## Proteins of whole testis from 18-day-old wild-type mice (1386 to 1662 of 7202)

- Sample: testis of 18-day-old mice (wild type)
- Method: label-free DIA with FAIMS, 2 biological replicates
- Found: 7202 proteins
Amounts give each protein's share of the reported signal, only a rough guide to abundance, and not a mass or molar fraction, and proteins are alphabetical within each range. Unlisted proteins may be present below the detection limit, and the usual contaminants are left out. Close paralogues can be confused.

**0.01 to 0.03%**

- Acad9
- Acin1
- Acp1
- Actr1a
- Ago2
- Aldh1a7
- Aldh3a2
- Aldh4a1
- Alg2
- Ankhd1
- Ap3d1
- Apoa4
- Atl3
- Atr
- Bckdha
- Birc6
- Bpnt1
- Btaf1
- Ca5b
- Capn6
- Cars1
- Ccs
- Cdc42bpb
- Cdh2
- Cdk1
- Celf1
- Cep55
- Chmp4b
- Cops7a
- Cops8
- Csnk1a1
- Cstf2
- Cul5
- Cyth2
- Dctn1
- Des
- Dhrs7b
- Drap1
- Dync1li2
- Ech1
- Ehd1
- Ehd3
- Eif1a
- Eif2b5
- Eif3h
- Eif4a2
- Eif5b
- Eln
- Elp1
- Emc2
- Epb41l3
- Fam162a
- Fam98b
- Fbn1
- Fbxo22
- Fmr1
- Fnta
- Folr1
- Fxr1
- Gar1
- Gcsh
- Glb1l3
- Glmn
- Gna11
- Gnas
- Gpsm1
- Gpt2
- Gsto1
- Gtf2e2
- Gtf2f2
- Gtpbp4
- H1-2
- Hagh
- Herc4
- Hrg
- Hsph1
- Ighg2b
- Ik
- Iqcb1
- Iqgap1
- Kif15
- Kng1
- Kntc1
- Lamtor3
- Larp7
- Lemd2
- Lonp2
- Luc7l
- Manf
- Map1s
- Mbnl1
- Mccc2
- Mdc1
- Metap2
- Mov10
- Mpi
- Mtch1
- Mtmr6
- Mtx2
- Myo1d
- Nat10
- Ncoa5
- Ndrg3
- Ndufb11
- Ndufb4
- Ndufb5
- Ndufb9
- Nfu1
- Nip7
- Nipsnap3b
- Nmd3
- Nolc1
- Nt5c
- Nup160
- Nup205
- Ogdhl
- Osbpl1a
- Pald1
- Pccb
- Pck2
- Pdha2
- Pepd
- Pex11a
- Pfdn1
- Pfdn6
- Pkn1
- Plxnb2
- Polr1c
- Ppcs
- Ppp1r14b
- Ppp2r1b
- Ppp4c
- Ppp6r3
- Prpf31
- Psmg1
- Ptbp2
- Ptgr3
- Ptpn2
- Pwwp3b
- Rab11fip1
- Rab5c
- Ralb
- Rbbp9
- Rela
- Rpa2
- Rps23
- RtcA
- Sbf1
- Sbno1
- Sccpdh
- Scrib
- Sec13
- Sec24c
- Sec62
- Selenoh
- Sf3b6
- Sil1
- Slc25a13
- Slc25a20
- Smarcc2
- Smchd1
- Smpd4
- Smu1
- Snw1
- Sri
- Srp54
- Srpk1
- Stag3
- Stxbp1
- Sumo1
- Taf7l
- Tap1
- Tbc1d15
- Thumpd1
- Timm44
- Tom1l2
- Tpm3-rs7
- Trim25
- Tsnax
- Tubb2a
- Tubg1
- Twf2
- Ube2z
- Ubl4a
- Ubqln2
- Ubr2
- Ugp2
- Ugt1a7
- Usp28
- Usp39
- Xrcc5
- Ythdc2
- Znf207

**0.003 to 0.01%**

- Abcf3
- Acad8
- Acox1
- Afg3l1
- Aldh1l1
- Anxa7
- Arhgef7
- Arpp19
- Atp1b1
- Atp5pf
- Atp6v1h
- Baz1b
- Brat1
- Bysl
- Cald1
- Cbr4
- Cdipt
- Ckap4
- Col6a4
- Copz1
- Cpne3
- Cryl1
- Ctnnb1
- Czib
- Dhx30
- Dpm1
- Dtymk
- Eif2s2
- Elac2
- Exoc5
- Faf1
- Fkbp5
- Gbf1
- Gns
- Gstm4
- Hells
- Hk1
- Hnrnpll
- Isoc1
- Lamtor2
- Lrba
- Lss
- Mfap4
- Mgst1
- Ndufa3
- Ndufb6
- Nif3l1
- Nop58
- Nsdhl
- Nucb2
- Nup188
- Pex14
- Piwil2
- Pofut2
- Pold2
- Polr2b
- Prmt8
- Prpf40a
- Prrc1
- Ranbp2
- Rap2b
- Rbm12b2
- Rbm17
- Rbm25
- Rfc3
- Rpia
- Safb
- Sin3b
- Sncb
- Snrpg
- Snx12
- Stoml2
- Strap
- Tbcd
- Tktl2
- Tm9sf2
- Tmem11
- Trip12
- U2surp
- Ube3a
- Urod
- Usp19
- Vps53
- Vwa5a